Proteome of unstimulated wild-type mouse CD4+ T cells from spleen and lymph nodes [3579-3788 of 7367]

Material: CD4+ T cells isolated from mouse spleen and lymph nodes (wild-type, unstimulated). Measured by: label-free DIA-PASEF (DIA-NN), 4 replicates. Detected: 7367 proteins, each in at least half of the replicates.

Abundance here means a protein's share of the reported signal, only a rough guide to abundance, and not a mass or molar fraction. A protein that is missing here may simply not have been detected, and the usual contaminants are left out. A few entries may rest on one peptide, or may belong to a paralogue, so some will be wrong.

gene,amount (ppm),seen_in
Lrif1,43,4/4
Zbtb14,43,4/4
Ube2j1,43,4/4
Acad12,43,4/4
Ankmy2,43,4/4
Sdhaf1,43,4/4
Tbrg4,43,4/4
Mkrn2,43,4/4
Mettl14,43,4/4
Tp53rkb,43,4/4
Suv39h1,43,4/4
Sp1,43,4/4
Gstk1,43,4/4
Rpia,43,4/4
Cops7a,43,4/4
Gp1bb,43,4/4
Smap2,43,4/4
Igkv5-43,42,4/4
Gpalpp1,42,4/4
Ifit3,42,4/4
Atg12,42,3/4
Trbv19,42,4/4
Kdsr,42,4/4
Dpy19l3,42,4/4
Cnpy4,42,4/4
Lgals3,42,4/4
Zfpm1,42,4/4
Taf4,42,4/4
Vamp7,42,4/4
Map2k7,42,4/4
Ncor2,42,4/4
Luzp1,42,4/4
Cmah,42,4/4
Pcnt,42,4/4
Med24,42,4/4
Msl2,42,4/4
Gtf3c5,42,4/4
Limd1,42,4/4
Znf524,42,4/4
Pdxdc1,42,4/4
Mafk,42,4/4
Ikbke,42,4/4
Polr1a,42,4/4
Zfp41,42,4/4
Itga4,42,4/4
Kat8,42,4/4
Dcaf5,42,4/4
Uri1,42,4/4
Exoc5,42,4/4
Oard1,42,4/4
Tmco1,42,4/4
Herc4,42,4/4
Med20,42,4/4
Adh1,42,4/4
Rap1a,42,4/4
Atpif1,42,4/4
Zgpat,42,4/4
Rsbn1,42,4/4
Pld4,42,4/4
Dda1,42,4/4
Derl1,42,4/4
Gns,42,4/4
Vtn,42,4/4
Supv3l1,42,4/4
Ndufb6,42,4/4
Mrps35,42,4/4
Zmym2,41,4/4
As3mt,41,4/4
Parp10,41,4/4
Kmt2b,41,4/4
Mtnd1,41,4/4
Golga4,41,4/4
Slc25a10,41,4/4
Ubr5,41,4/4
Akt2,41,4/4
Wipi2,41,4/4
Strbp,41,4/4
Nt5e,41,4/4
Elf4,41,4/4
Coq5,41,4/4
Odf2l,41,4/4
Ccnk,41,4/4
Nt5c2,41,4/4
Mlf2,41,4/4
Lgals3bp,41,4/4
Lyn,41,4/4
Fbxo33,41,4/4
Rnf185,41,4/4
Ppp1r12c,41,4/4
Mre11,41,4/4
Nop53,41,4/4
Scrn2,41,4/4
Cic,41,4/4
Scyl1,41,4/4
Znf655,41,4/4
Idi1,41,4/4
Elp2,41,4/4
Sirt2,41,4/4
Cebpz,41,4/4
Leng8,41,4/4
Ublcp1,41,4/4
Rab3gap2,41,4/4
Ube2o,41,4/4
Scyl2,41,4/4
Stard10,41,4/4
Sin3b,41,4/4
Ell,41,4/4
Aptx,41,4/4
Noc4l,41,4/4
Sfxn2,41,4/4
Sharpin,41,4/4
Nid2,41,4/4
Heatr5b,41,4/4
Myot,41,3/4
Derl2,41,4/4
Aup1,41,4/4
Mrpl14,41,4/4
Thap12,40,4/4
Cog7,40,4/4
Ly75,40,4/4
Mef2d,40,4/4
Numb,40,4/4
Ddx49,40,4/4
Ube2q1,40,4/4
Taf6l,40,4/4
Uba5,40,4/4
Focad,40,4/4
Tmbim6,40,4/4
Ap1s1,40,4/4
Dnajc17,40,4/4
Sytl2,40,4/4
Itgav,40,4/4
Cdc27,40,4/4
Gosr1,40,4/4
Hddc2,40,4/4
Rbm45,40,4/4
H2-T23,40,4/4
Fpgs,40,4/4
Syk,40,4/4
Alox12,40,4/4
Tsfm,40,4/4
Mipep,40,4/4
Med18,40,4/4
Tex30,40,4/4
Eln,40,4/4
Coa3,40,4/4
Hmgcs2,40,4/4
Unc119b,40,4/4
Map3k2,40,4/4
Polr1d,40,4/4
Tyk2,40,4/4
Trim21,40,4/4
Colgalt1,40,4/4
Cyba,40,4/4
Vps45,40,4/4
Ndufb11,40,4/4
Eri1,40,4/4
Ddx51,40,4/4
Tgfbrap1,40,4/4
Lrrc40,40,4/4
Trmt6,40,4/4
Dok1,40,4/4
Pcyox1,40,4/4
Rprd1a,40,4/4
C2cd5,40,4/4
Phf10,40,4/4
Lpp,40,4/4
Cdc23,40,4/4
D3Ertd751e,40,4/4
Dcp1a,40,4/4
Pabpc4,40,4/4
Sell,40,4/4
Ccdc22,40,4/4
Vmp1,40,4/4
Marcksl1,40,4/4
Slmap,40,4/4
Gigyf2,40,4/4
Ncoa3,40,4/4
Pik3r4,40,4/4
Foxk2,40,4/4
Chmp6,40,4/4
Gnl3l,40,4/4
Kin,40,4/4
Sccpdh,40,4/4
Rsl24d1,40,4/4
Dennd10,40,4/4
Pex14,40,4/4
Krit1,40,4/4
Xpo4,40,4/4
Cyp2s1,40,4/4
Mrpl23,40,4/4
Lrch1,40,4/4
Ifi30,40,4/4
Bmi1,39,4/4
Dnmt3a,39,4/4
Mllt3,39,4/4
Skic2,39,4/4
Elk4,39,4/4
Smad2,39,4/4
Traf5,39,4/4
Dck,39,4/4
Scrn3,39,4/4
Rpp38,39,4/4
Mtfr1l,39,4/4
Ttf2,39,4/4
Ncaph,39,4/4
Vps26a,39,4/4
Ddx50,39,4/4
Fkbp11,39,3/4
Ssr3,39,4/4